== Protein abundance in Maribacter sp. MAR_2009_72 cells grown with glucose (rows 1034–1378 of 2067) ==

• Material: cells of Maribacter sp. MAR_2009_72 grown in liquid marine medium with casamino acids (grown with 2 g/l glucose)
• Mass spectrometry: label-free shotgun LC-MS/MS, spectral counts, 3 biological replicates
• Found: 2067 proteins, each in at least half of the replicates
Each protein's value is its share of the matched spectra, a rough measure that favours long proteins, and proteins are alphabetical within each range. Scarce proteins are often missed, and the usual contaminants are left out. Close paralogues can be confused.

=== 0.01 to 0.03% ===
translation initiation factor IF-1 (WP_013305172.1); cold-shock protein (WP_027064347.1); 50S ribosomal protein L34 (WP_027067351.1); 30S ribosomal protein S21 (WP_027067859.1); 50S ribosomal protein L33 (WP_058105695.1); NAD(P)/FAD-dependent oxidoreductase (WP_071340185.1); M23 family metallopeptidase (WP_089258319.1); ASCH domain-containing protein (WP_089258661.1); CBS domain-containing protein (WP_089258801.1); thioredoxin family protein (WP_089259318.1); SPOR domain-containing protein (WP_089259330.1); glycine cleavage system protein GcvH (WP_089259345.1); hypothetical protein (WP_089259351.1); ABC transporter ATP-binding protein (WP_089259358.1); DUF4136 domain-containing protein (WP_089259414.1); DUF1569 domain-containing protein (WP_089259427.1); 50S ribosomal protein L29 (WP_089259452.1); aldose epimerase (WP_089259500.1); ATP-binding cassette domain-containing protein (WP_089259555.1); sugar kinase (WP_089259602.1).
nucleotide exchange factor GrpE (WP_089259682.1); PUR family DNA/RNA-binding protein (WP_089259701.1); preprotein translocase subunit YajC (WP_089259705.1); diaminopimelate decarboxylase (WP_089259716.1); bifunctional pyr operon transcriptional regulator/uracil phosphoribosyltransferase PyrR (WP_089259804.1); response regulator transcription factor (WP_089259907.1); Crp/Fnr family transcriptional regulator (WP_089259973.1); PspC domain-containing protein (WP_089260001.1); TIGR00266 family protein (WP_089260006.1); 4-hydroxy-tetrahydrodipicolinate synthase (WP_089260199.1); hypothetical protein (WP_089260242.1); response regulator (WP_089260272.1); molecular chaperone Tir (WP_089260379.1); DinB family protein (WP_089260484.1); type B 50S ribosomal protein L31 (WP_089260591.1); hypothetical protein (WP_089260608.1); type 1 glutamine amidotransferase domain-containing protein (WP_089260615.1); DUF3127 domain-containing protein (WP_089260882.1); HAMP domain-containing histidine kinase (WP_089260883.1); biotin synthase BioB (WP_089260919.1).
aspartate 1-decarboxylase (WP_089260938.1); DNA repair protein RadA (WP_089260941.1); thioredoxin (WP_089260983.1); hypothetical protein (WP_089261101.1); response regulator transcription factor (WP_089261147.1); DUF4202 domain-containing protein (WP_089261158.1); GTP cyclohydrolase II (WP_089261247.1); sodium:proton antiporter (WP_089261275.1); OmpH family outer membrane protein (WP_089261277.1); aminotransferase class I and II (WP_089261448.1); peptide chain release factor 2 (WP_089261526.1); hypothetical protein (WP_089261581.1); (Fe-S)-binding protein (WP_089261707.1); gliding motility-associated peptidyl-prolyl isomerase GldI (WP_089261808.1); uridine kinase (WP_089261918.1); M48 family metalloprotease (WP_089262233.1); ribulose-phosphate 3-epimerase (WP_089262306.1); division/cell wall cluster transcriptional repressor MraZ (WP_089262342.1); gliding motility protein GldC (WP_089262358.1); polyprenyl synthetase family protein (WP_089262376.1).
YihA family ribosome biogenesis GTP-binding protein (WP_089262487.1); sulfate adenylyltransferase subunit CysD (WP_089262491.1); T9SS type A sorting domain-containing protein (WP_089262775.1); 3'-5' exonuclease (WP_089262803.1); hypothetical protein (WP_089262826.1); SIMPL domain-containing protein (WP_089262840.1); DUF3467 domain-containing protein (WP_089262949.1); anti-sigma factor (WP_089263070.1); biopolymer transporter ExbD (WP_089263279.1); ATP-binding cassette domain-containing protein (WP_089263312.1); isoamylase early set domain-containing protein (WP_089263326.1); type IX secretion system membrane protein PorP/SprF (WP_089263336.1); twin-arginine translocase TatA/TatE family subunit (WP_089263371.1); PQQ-dependent sugar dehydrogenase (WP_144800202.1); NAD(P)-dependent oxidoreductase (WP_144800204.1); glycosyltransferase (WP_144800210.1); glycosyltransferase family 2 protein (WP_144800215.1); acyltransferase (WP_144800218.1); hypothetical protein (WP_144800223.1); PKD domain-containing protein (WP_144800229.1).
CBS domain-containing protein (WP_144800238.1); YfhO family protein (WP_144800267.1); alpha/beta fold hydrolase (WP_144800276.1); BatA domain-containing protein (WP_144800278.1); hypothetical protein (WP_144800295.1); endo-1,4-beta-xylanase (WP_144800319.1); thioredoxin domain-containing protein (WP_144800323.1); thiol peroxidase (WP_144800329.1); thioredoxin family protein (WP_144800337.1); hypothetical protein (WP_144800340.1); hypothetical protein (WP_144800341.1); biotin-dependent carboxyltransferase family protein (WP_144800349.1); FIST C-terminal domain-containing protein (WP_144800358.1); FMN-binding glutamate synthase family protein (WP_144800365.1); type I restriction enzyme HsdR N-terminal domain-containing protein (WP_144800370.1); alpha-ketoacid dehydrogenase subunit alpha/beta (WP_144800375.1); TonB-dependent receptor (WP_144800378.1); Gfo/Idh/MocA family oxidoreductase (WP_144800424.1); cytochrome-c peroxidase (WP_144800426.1); ABC transporter ATP-binding protein (WP_144800429.1).
TonB-dependent receptor (WP_144800432.1); VWA domain-containing protein (WP_144800455.1); imidazole glycerol phosphate synthase subunit HisF (WP_144800465.1); bifunctional phosphoribosyl-AMP cyclohydrolase/phosphoribosyl-ATP diphosphatase HisIE (WP_144800467.1); DUF4198 domain-containing protein (WP_144800479.1); glyoxylate/hydroxypyruvate reductase A (WP_144800494.1); DEAD/DEAH box helicase (WP_144800516.1); helix-turn-helix transcriptional regulator (WP_144800524.1); DNA repair ATPase (WP_144800526.1); hypothetical protein (WP_144800531.1); LLM class flavin-dependent oxidoreductase (WP_144800560.1); DUF4382 domain-containing protein (WP_144800564.1); OmpA family protein (WP_144800602.1); DUF1835 domain-containing protein (WP_144800606.1); polyphosphate kinase 1 (WP_144800608.1); UDP-2,3-diacylglucosamine diphosphatase (WP_144800617.1); TlpA family protein disulfide reductase (WP_144800638.1); transaldolase (WP_144800643.1); 3-hydroxybutyryl-CoA dehydrogenase (WP_144800655.1); gluconokinase (WP_144800659.1).
DNA repair protein RecN (WP_144800664.1); glyceraldehyde-3-phosphate dehydrogenase (WP_144800684.1); TonB-dependent receptor (WP_144800688.1); primosomal protein N' (WP_144800695.1); SRPBCC family protein (WP_144800707.1); ABC transporter substrate-binding protein (WP_144800717.1); DNA recombination protein RmuC (WP_144800720.1); GH92 family glycosyl hydrolase (WP_144800727.1); ABC transporter ATP-binding protein (WP_144800739.1); aminotransferase class V-fold PLP-dependent enzyme (WP_144800750.1); amidohydrolase family protein (WP_144800761.1); Gfo/Idh/MocA family oxidoreductase (WP_144800790.1); FAD-binding protein (WP_144800799.1); DEAD/DEAH box helicase (WP_144800801.1); alpha/beta hydrolase (WP_144800826.1); LysR family transcriptional regulator (WP_144800831.1); M81 family metallopeptidase (WP_144800843.1); formylglycine-generating enzyme family protein (WP_144800862.1); ribose-5-phosphate isomerase RpiA (WP_144800872.1); uracil phosphoribosyltransferase (WP_144800961.1).
PAS domain S-box protein (WP_144800969.1); response regulator (WP_144800971.1); fumarylacetoacetate hydrolase family protein (WP_144801016.1); VCBS repeat-containing protein (WP_144801024.1); M15 family metallopeptidase (WP_144801042.1); carbohydrate kinase (WP_144801056.1); acetate kinase (WP_144801096.1); bifunctional aldolase/short-chain dehydrogenase (WP_144801207.1); sulfatase-like hydrolase/transferase (WP_144801283.1); YebC/PmpR family DNA-binding transcriptional regulator (WP_144801310.1); BspA family leucine-rich repeat surface protein (WP_144801312.1); DNA polymerase III subunit gamma/tau (WP_144801328.1); histidine phosphatase family protein (WP_144801347.1); ribonuclease Z (WP_144801349.1); DUF2807 domain-containing protein (WP_144801373.1); type II 3-dehydroquinate dehydratase (WP_144801390.1); 1-acyl-sn-glycerol-3-phosphate acyltransferase (WP_144801400.1); peptidylprolyl isomerase (WP_144801404.1); serine hydrolase (WP_144801467.1); competence/damage-inducible protein A (WP_144801477.1).
HAD family phosphatase (WP_144801523.1); 6-carboxytetrahydropterin synthase (WP_144801531.1); type IX secretion system membrane protein PorP/SprF (WP_144801541.1); phosphoribosylanthranilate isomerase (WP_144801585.1); tryptophan synthase subunit alpha (WP_144801592.1); pantetheine-phosphate adenylyltransferase (WP_144801616.1); PAS domain-containing protein (WP_144801619.1); HAMP domain-containing histidine kinase (WP_144801644.1); UDP-N-acetylmuramate dehydrogenase (WP_144801665.1); 16S rRNA (guanine(527)-N(7))-methyltransferase RsmG (WP_144801789.1); BamA/TamA family outer membrane protein (WP_144801802.1); UDP-N-acetylmuramate--L-alanine ligase (WP_144801840.1); undecaprenyldiphospho-muramoylpentapeptide beta-N-acetylglucosaminyltransferase (WP_144801842.1); alpha/beta hydrolase (WP_144801854.1); DNA primase (WP_144801875.1); 23S rRNA (adenine(2503)-C(2))-methyltransferase RlmN (WP_144801888.1); homocysteine S-methyltransferase family protein (WP_144801940.1); aminodeoxychorismate synthase component I (WP_144801988.1); thymidylate synthase (WP_144802012.1); aminotransferase class V-fold PLP-dependent enzyme (WP_144802021.1).
efflux RND transporter periplasmic adaptor subunit (WP_144802055.1); bifunctional folylpolyglutamate synthase/dihydrofolate synthase (WP_144802061.1); ribonuclease HII (WP_144802080.1); P1 family peptidase (WP_144802148.1); PAS domain-containing protein (WP_144802211.1); TIM barrel protein (WP_144802262.1); carboxylesterase/lipase family protein (WP_144802265.1); hypothetical protein (WP_144802336.1); DUF2807 domain-containing protein (WP_144802359.1); hypothetical protein (WP_144802361.1); efflux RND transporter permease subunit (WP_144802367.1); hypothetical protein (WP_144802393.1); LptE family protein (WP_144802402.1); TonB-dependent receptor (WP_144802410.1); 5'/3'-nucleotidase SurE (WP_144802437.1); lipid-A-disaccharide synthase (WP_144802439.1); GHMP kinase (WP_144802446.1); type III pantothenate kinase (WP_144802456.1); DUF547 domain-containing protein (WP_144802466.1); alpha/beta hydrolase (WP_144802508.1).
serine hydrolase (WP_144802531.1); pyrroline-5-carboxylate reductase (WP_144802668.1); glutamate-5-semialdehyde dehydrogenase (WP_144802672.1); AraC family transcriptional regulator (WP_144802743.1); phosphohydrolase (WP_144802752.1); GAF domain-containing protein (WP_144802755.1); TolC family protein (WP_144802902.1); HlyD family efflux transporter periplasmic adaptor subunit (WP_144802905.1); gliding motility lipoprotein GldD (WP_144802996.1); single-stranded DNA-binding protein (WP_144802999.1); adenosylmethionine--8-amino-7-oxononanoate transaminase (WP_144803011.1); aminotransferase class I/II-fold pyridoxal phosphate-dependent enzyme (WP_144803020.1); pantoate--beta-alanine ligase (WP_144803057.1); exodeoxyribonuclease III (WP_144803069.1); Ig-like domain-containing protein (WP_144803080.1); TonB-dependent receptor (WP_144803134.1); DinB family protein (WP_144803142.1); glycerol kinase GlpK (WP_144803183.1); DUF58 domain-containing protein (WP_144803230.1); UvrD-helicase domain-containing protein (WP_144803291.1).
3-oxoadipyl-CoA thiolase (WP_144803306.1); cyclase family protein (WP_144803340.1); FAD-dependent monooxygenase (WP_144803361.1); UDP-2,3-diacylglucosamine diphosphatase (WP_144803381.1); 16S rRNA (cytidine(1402)-2'-O)-methyltransferase (WP_144803418.1); riboflavin synthase (WP_144803457.1); bifunctional precorrin-2 dehydrogenase/sirohydrochlorin ferrochelatase (WP_144803526.1); PQQ-dependent sugar dehydrogenase (WP_144803592.1); tRNA dihydrouridine synthase DusB (WP_144803604.1); PAS domain S-box protein (WP_144803619.1); MBL fold metallo-hydrolase (WP_144803623.1); DNA (cytosine-5-)-methyltransferase (WP_144803637.1); DUF2807 domain-containing protein (WP_144803645.1); OmpA family protein (WP_144803688.1); hypothetical protein (WP_144803779.1); acyl-CoA thioesterase (WP_144803785.1); hypothetical protein (WP_144803801.1); succinate dehydrogenase cytochrome b subunit (WP_144803823.1); serine hydrolase (WP_144803913.1); dienelactone hydrolase family protein (WP_144803929.1).
BrxA/BrxB family bacilliredoxin (WP_144803944.1); TerB family tellurite resistance protein (WP_144803946.1); tetratricopeptide repeat protein (WP_144803954.1); response regulator transcription factor (WP_144803956.1); sugar phosphate isomerase/epimerase (WP_144803968.1); porin (WP_144803984.1); TolC family protein (WP_144804002.1); polyprenyl synthetase family protein (WP_144804026.1); ferrous iron transport protein B (WP_144804044.1); hypothetical protein (WP_144804054.1); DUF4249 family protein (WP_144804066.1); methylmalonyl-CoA mutase (WP_144804082.1); methylmalonyl-CoA mutase (WP_144804084.1); RidA family protein (WP_144804088.1); hypothetical protein (WP_144804102.1); M20/M25/M40 family metallo-hydrolase (WP_144804106.1); cyclic nucleotide-binding domain-containing protein (WP_144804114.1); hydroxyacid dehydrogenase (WP_144804120.1); mandelate racemase/muconate lactonizing enzyme family protein (WP_144804122.1); DUF1501 domain-containing protein (WP_144804155.1).
DUF1800 domain-containing protein (WP_144804156.1); serine hydrolase (WP_144804164.1); 2-hydroxyacid dehydrogenase (WP_144804216.1); DUF4286 family protein (WP_144804222.1); bifunctional riboflavin kinase/FAD synthetase (WP_144804240.1); proprotein convertase P-domain-containing protein (WP_144804243.1); aminoacyl-tRNA hydrolase (WP_144804247.1); glycosyl hydrolase 115 family protein (WP_144804297.1); glycosyl transferase (WP_144804357.1); PhnA domain-containing protein (WP_144804428.1); N(4)-(beta-N-acetylglucosaminyl)-L-asparaginase (WP_144804510.1); metallophosphoesterase (WP_144804513.1); DUF3341 domain-containing protein (WP_144804526.1); quinol:cytochrome C oxidoreductase (WP_144804528.1); RNA methyltransferase (WP_144804592.1); signal peptide peptidase SppA (WP_144804594.1); GH3 auxin-responsive promoter family protein (WP_144804602.1); hypothetical protein (WP_144804612.1); ketoacyl-ACP synthase III (WP_144804620.1); hypothetical protein (WP_144804676.1).
amidinotransferase (WP_144804701.1); RNA polymerase sigma factor (WP_144804723.1); VOC family protein (WP_144804731.1); MBL fold metallo-hydrolase (WP_144804751.1); glycosyltransferase family 4 protein (WP_144804759.1); delta-aminolevulinic acid dehydratase (WP_144804761.1); GNAT family N-acetyltransferase (WP_144804765.1); CatB-related O-acetyltransferase (WP_144804803.1); glycosyltransferase family 4 protein (WP_144804809.1); hypothetical protein (WP_144804813.1); phosphotransferase (WP_144804815.1); hypothetical protein (WP_144804821.1); phosphoglyceromutase (WP_144804829.1); phospholipase A (WP_144804880.1); hypothetical protein (WP_144804883.1); serine hydrolase (WP_144804891.1); hypothetical protein (WP_144804919.1); hypothetical protein (WP_144804971.1); dihydropteroate synthase (WP_144804979.1); DUF1599 domain-containing protein (WP_144804981.1).
DoxX family membrane protein (WP_144804982.1); 5-dehydro-4-deoxy-D-glucuronate isomerase (WP_144804988.1); bifunctional 4-hydroxy-2-oxoglutarate aldolase/2-dehydro-3-deoxy-phosphogluconate aldolase (WP_144804994.1); Gfo/Idh/MocA family oxidoreductase (WP_144805022.1); L-arabinose isomerase (WP_144805038.1); galactose mutarotase (WP_144805040.1); glucuronate isomerase (WP_144805050.1); ThuA domain-containing protein (WP_144805052.1); adenine phosphoribosyltransferase (WP_144805070.1); carboxypeptidase-like regulatory domain-containing protein (WP_144805078.1); nucleoside triphosphate pyrophosphohydrolase family protein (WP_144805114.1); ATP-binding cassette domain-containing protein (WP_144805122.1); putative metal-dependent hydrolase (WP_144805138.1); peptidase T (WP_144805150.1); LON peptidase substrate-binding domain-containing protein (WP_144805162.1); DUF1456 family protein (WP_144805167.1); nucleoside triphosphate pyrophosphohydrolase (WP_144805232.1); arylesterase (WP_144805269.1); DEAD/DEAH box helicase (WP_144805273.1); redoxin domain-containing protein (WP_144805327.1).
DUF885 domain-containing protein (WP_144805335.1); FIST C-terminal domain-containing protein (WP_144805346.1); response regulator transcription factor (WP_144805352.1); response regulator (WP_144805354.1); class I SAM-dependent RNA methyltransferase (WP_144805406.1); c-type cytochrome (WP_144805440.1); GNAT family N-acetyltransferase (WP_144805533.1); MBL fold metallo-hydrolase (WP_144805535.1); transglutaminase family protein (WP_144805536.1); MBL fold metallo-hydrolase (WP_144805625.1); gliding motility-associated C-terminal domain-containing protein (WP_144805635.1); GHKL domain-containing protein (WP_144805640.1); OstA-like protein (WP_144805694.1); WbqC family protein (WP_144805696.1); DNA-directed RNA polymerase subunit omega (WP_171017225.1); tetratricopeptide repeat protein (WP_186435531.1); sigma-70 family RNA polymerase sigma factor (WP_186435532.1); alpha-L-rhamnosidase (WP_186435537.1); DUF4350 domain-containing protein (WP_186435539.1); GHKL domain-containing protein (WP_186435540.1).
serine hydrolase (WP_186435549.1); DUF3500 domain-containing protein (WP_186435569.1); sensor histidine kinase (WP_186435604.1); translocation/assembly module TamB domain-containing protein (WP_186435610.1); hypothetical protein (WP_186435614.1).